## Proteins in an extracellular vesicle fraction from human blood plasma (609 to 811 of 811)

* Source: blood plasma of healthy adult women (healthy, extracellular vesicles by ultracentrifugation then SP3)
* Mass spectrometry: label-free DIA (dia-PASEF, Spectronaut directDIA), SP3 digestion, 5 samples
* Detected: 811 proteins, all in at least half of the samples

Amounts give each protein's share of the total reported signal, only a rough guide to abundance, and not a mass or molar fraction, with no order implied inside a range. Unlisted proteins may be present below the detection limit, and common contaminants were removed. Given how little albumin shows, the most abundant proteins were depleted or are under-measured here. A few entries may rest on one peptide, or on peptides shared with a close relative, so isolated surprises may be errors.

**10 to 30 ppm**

| Gene name | Name |
| --- | --- |
| ABI1 | Abl interactor 1 |
| ACTBL2 | Beta-actin-like protein 2 |
| AKR7A2 | Aflatoxin B1 aldehyde reductase member 2 |
| ALDH1A1 | Aldehyde dehydrogenase 1A1 |
| ANO6 | Anoctamin-6 |
| ANXA3 | Annexin A3 |
| ANXA6 | Annexin A6 |
| ARF6 | ADP-ribosylation factor 6 |
| BASP1 | Brain acid soluble protein 1 |
| BIN2 | Bridging integrator 2 |
| CANX | Calnexin |
| CD109 | CD109 antigen |
| CD81 | CD81 antigen |
| CD82 | CD82 antigen |
| CD84 | SLAM family member 5 |
| CDC42 | Cell division control protein 42 homolog |
| CHRD | Chordin |
| CLDN5 | Claudin-5 |
| CLEC1B | C-type lectin domain family 1 member B |
| CLTC | Clathrin heavy chain 1 |
| CNDP2 | Cytosolic non-specific dipeptidase |
| CNN2 | Calponin-2 |
| CNP | 2',3'-cyclic-nucleotide 3'-phosphodiesterase |
| COLEC10 | Collectin-10 |
| COMP | Cartilage oligomeric matrix protein |
| CYFIP1 | Cytoplasmic FMR1-interacting protein 1 |
| DDB1 | DNA damage-binding protein 1 |
| DNM3 | Dynamin-3 |
| DPP4 | Dipeptidyl peptidase 4 |
| DPYSL2 | Dihydropyrimidinase-related protein 2 |
| EIF4A1 | Eukaryotic initiation factor 4A-I |
| EMILIN1 | EMILIN-1 |
| ENDOD1 | Endonuclease domain-containing 1 protein |
| ERBIN | Erbin |
| ERP44 | Endoplasmic reticulum resident protein 44 |
| FHOD1 | FH1/FH2 domain-containing protein 1 |
| FKBP1A | Peptidyl-prolyl cis-trans isomerase FKBP1A |
| G6PD | Glucose-6-phosphate 1-dehydrogenase |
| GANAB | Neutral alpha-glucosidase AB |
| GDI2 | Rab GDP dissociation inhibitor beta |
| GNAI3 | Guanine nucleotide-binding protein G(i) subunit alpha-3 |
| GNAS | Guanine nucleotide-binding protein G(s) subunit alpha isoforms short |
| H4C1 | Histone H4 |
| HLA-DRA/HLA-DQA2 | HLA class II histocompatibility antigen, DR alpha chain |
| HSP90AB1 | Heat shock protein HSP 90-beta |
| IDH2 | Isocitrate dehydrogenase [NADP], mitochondrial |
| IQGAP2 | Ras GTPase-activating-like protein IQGAP2 |
| ITGA2 | Integrin alpha-2 |
| KALRN | Kalirin |
| LRBA | Lipopolysaccharide-responsive and beige-like anchor protein |
| MAP4K4/MINK1/TNIK | Mitogen-activated protein kinase kinase kinase kinase 4 |
| MCU | Calcium uniporter protein, mitochondrial |
| MDH1 | Malate dehydrogenase, cytoplasmic |
| MTHFD1 | C-1-tetrahydrofolate synthase, cytoplasmic |
| MYCT1 | Myc target protein 1 |
| MYO1C | Unconventional myosin-Ic |
| NAPA | Alpha-soluble NSF attachment protein |
| NHERF1 | Na(+)/H(+) exchange regulatory cofactor NHE-RF1 |
| NID1 | Nidogen-1 |
| NPEPPS | Puromycin-sensitive aminopeptidase |
| NSF | Vesicle-fusing ATPase |
| OLA1 | Obg-like ATPase 1 |
| PARK7 | Parkinson disease protein 7 |
| PCSK9 | Proprotein convertase subtilisin/kexin type 9 |
| PDIA3 | Protein disulfide-isomerase A3 |
| PEBP1 | Phosphatidylethanolamine-binding protein 1 |
| PFKP | ATP-dependent 6-phosphofructokinase, platelet type |
| PGAM1 | Phosphoglycerate mutase 1 |
| PGM1 | Phosphoglucomutase-1 |
| PKHD1L1 | Fibrocystin-L |
| PLS3 | Plastin-3 |
| PLXNA4 | Plexin-A4 |
| PPP1CA | Serine/threonine-protein phosphatase PP1-alpha catalytic subunit |
| PPP2R1A | Serine/threonine-protein phosphatase 2A 65 kDa regulatory subunit A alpha isoform |
| PRAP1 | Proline-rich acidic protein 1 |
| PRKCH/PRKCE | Protein kinase C eta type |
| PSMB8 | Proteasome subunit beta type-8 |
| PSMC5 | 26S proteasome regulatory subunit 8 |
| PSMD2 | 26S proteasome non-ATPase regulatory subunit 2 |
| PSME2 | Proteasome activator complex subunit 2 |
| PTPRG | Receptor-type tyrosine-protein phosphatase gamma |
| RAB10 | Ras-related protein Rab-10 |
| RAB14 | Ras-related protein Rab-14 |
| RAB6B | Ras-related protein Rab-6B |
| RDH11 | Retinol dehydrogenase 11 |
| RNASE4 | Ribonuclease 4 |
| RRAS | Ras-related protein R-Ras |
| RUVBL1 | RuvB-like 1 |
| SEPTIN11 | Septin-11 |
| SEPTIN7 | Septin-7 |
| SERPINB1 | Leukocyte elastase inhibitor |
| SERPINB6 | Serpin B6 |
| SKAP2 | Src kinase-associated phosphoprotein 2 |
| SLC44A2 | Choline transporter-like protein 2 |
| SNCA | Alpha-synuclein |
| STXBP3 | Syntaxin-binding protein 3 |
| SYTL4 | Synaptotagmin-like protein 4 |
| TGFB1 | Transforming growth factor beta-1 proprotein |
| TIMP3 | Metalloproteinase inhibitor 3 |
| TKT | Transketolase |
| TMBIM1 | Protein lifeguard 3 |
| TMT1A | Thiol S-methyltransferase TMT1A |
| TPP2 | Tripeptidyl-peptidase 2 |
| TSPAN33 | Tetraspanin-33 |
| TUBA3C/TUBA3D | Tubulin alpha-3C chain |
| TUBA8 | Tubulin alpha-8 chain |
| TUFM | Elongation factor Tu, mitochondrial |
| UBE2V2 | Ubiquitin-conjugating enzyme E2 variant 2 |
| UGP2 | UTP--glucose-1-phosphate uridylyltransferase |
| USP5 | Ubiquitin carboxyl-terminal hydrolase 5 |
| VASP | Vasodilator-stimulated phosphoprotein |
| VCAM1 | Vascular cell adhesion protein 1 |
| VPS35 | Vacuolar protein sorting-associated protein 35 |
| VPS4B/FIGNL1/VPS4A | Vacuolar protein sorting-associated protein 4B |
| WASF2 | Actin-binding protein WASF2 |

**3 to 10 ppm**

| Symbol | Description |
| --- | --- |
| ACTG1 | Actin, cytoplasmic 2 |
| AHCYL1/AHCYL2 | S-adenosylhomocysteine hydrolase-like protein 1 |
| AMY2A | Pancreatic alpha-amylase |
| ANXA4 | Annexin A4 |
| ANXA7 | Annexin A7 |
| AP2B1 | AP-2 complex subunit beta |
| ARF4 | ADP-ribosylation factor 4 |
| ARHGAP45 | Rho GTPase-activating protein 45 |
| ATIC | Bifunctional purine biosynthesis protein ATIC |
| ATP1B3 | Sodium/potassium-transporting ATPase subunit beta-3 |
| CAB39 | Calcium-binding protein 39 |
| CALR | Calreticulin |
| CAMK1 | Calcium/calmodulin-dependent protein kinase type 1 |
| CD151 | CD151 antigen |
| CD226 | CD226 antigen |
| CLIC4 | Chloride intracellular channel protein 4 |
| COPS2 | COP9 signalosome complex subunit 2 |
| CPNE2 | Copine-2 |
| DLST | Dihydrolipoyllysine-residue succinyltransferase component of 2-oxoglutarate dehydrogenase complex, mitochondrial |
| DNM2 | Dynamin-2 |
| EHD4 | EH domain-containing protein 4 |
| EIF5A | Eukaryotic translation initiation factor 5A-1 |
| F7 | Coagulation factor VII |
| F8 | Coagulation factor VIII |
| FASN | Fatty acid synthase |
| FHL1 | Four and a half LIM domains protein 1 |
| FLII | Protein flightless-1 homolog |
| FSTL1 | Follistatin-related protein 1 |
| FYB1 | FYN-binding protein 1 |
| GMPR | GMP reductase 1 |
| GNAZ | Guanine nucleotide-binding protein G(z) subunit alpha |
| GRB2 | Growth factor receptor-bound protein 2 |
| HPRT1 | Hypoxanthine-guanine phosphoribosyltransferase |
| HYOU1 | Hypoxia up-regulated protein 1 |
| IDH1 | Isocitrate dehydrogenase [NADP] cytoplasmic |
| INF2 | Inverted formin-2 |
| IPO5 | Importin-5 |
| KPNB1 | Importin subunit beta-1 |
| LASP1 | LIM and SH3 domain protein 1 |
| LGALSL | Galectin-related protein |
| NCKAP1L | Nck-associated protein 1-like |
| NEXN | Nexilin |
| NRAS | GTPase NRas |
| PAFAH1B1 | Platelet-activating factor acetylhydrolase IB subunit beta |
| PCMT1 | Protein-L-isoaspartate(D-aspartate) O-methyltransferase |
| PDLIM7 | PDZ and LIM domain protein 7 |
| PFKM | ATP-dependent 6-phosphofructokinase, muscle type |
| PIP4K2A | Phosphatidylinositol 5-phosphate 4-kinase type-2 alpha |
| POSTN | Periostin |
| PPP2CB/PPP2CA | Serine/threonine-protein phosphatase 2A catalytic subunit beta isoform |
| PSMB2 | Proteasome subunit beta type-2 |
| PSMD11 | 26S proteasome non-ATPase regulatory subunit 11 |
| PSMD6 | 26S proteasome non-ATPase regulatory subunit 6 |
| PTGS1 | Prostaglandin G/H synthase 1 |
| PTP4A2 | Protein tyrosine phosphatase type IVA 2 |
| PTPA | Serine/threonine-protein phosphatase 2A activator |
| RALA | Ras-related protein Ral-A |
| RASGRP2 | RAS guanyl-releasing protein 2 |
| RHOG | Rho-related GTP-binding protein RhoG |
| RP2 | Protein XRP2 |
| RPLP2 | Large ribosomal subunit protein P2 |
| SARNP | SAP domain-containing ribonucleoprotein |
| SEPTIN2 | Septin-2 |
| SH3BGRL2 | SH3 domain-binding glutamic acid-rich-like protein 2 |
| SLC25A3 | Solute carrier family 25 member 3 |
| SLC25A5 | ADP/ATP translocase 2 |
| SND1 | Staphylococcal nuclease domain-containing protein 1 |
| SOD1 | Superoxide dismutase [Cu-Zn] |
| STK24 | Serine/threonine-protein kinase 24 |
| STX7 | Syntaxin-7 |
| SULT1A3/SULT1A4 | Sulfotransferase 1A3 |
| TAOK3 | Serine/threonine-protein kinase TAO3 |
| TBXAS1 | Thromboxane-A synthase |
| TGFB1I1 | Transforming growth factor beta-1-induced transcript 1 protein |
| TMED10 | Transmembrane emp24 domain-containing protein 10 |
| TUBA1C | Tubulin alpha-1C chain |
| UBA1 | Ubiquitin-like modifier-activating enzyme 1 |
| UBA7 | Ubiquitin-like modifier-activating enzyme 7 |
| UBR4 | E3 ubiquitin-protein ligase UBR4 |
| WARS1 | Tryptophan--tRNA ligase, cytoplasmic |

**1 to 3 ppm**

| Gene | Protein |
| --- | --- |
| ACOX1 | Peroxisomal acyl-coenzyme A oxidase 1 |
| C1QBP | Complement component 1 Q subcomponent-binding protein, mitochondrial |
| IPO7 | Importin-7 |
| MTSS1 | Protein MTSS 1 |
| NHLRC2 | NHL repeat-containing protein 2 |
| PTPN6 | Tyrosine-protein phosphatase non-receptor type 6 |
| SEPTIN4 | Septin-4 |

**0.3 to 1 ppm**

| Gene name | Description |
| --- | --- |
| ACAT2 | Acetyl-CoA acetyltransferase, cytosolic |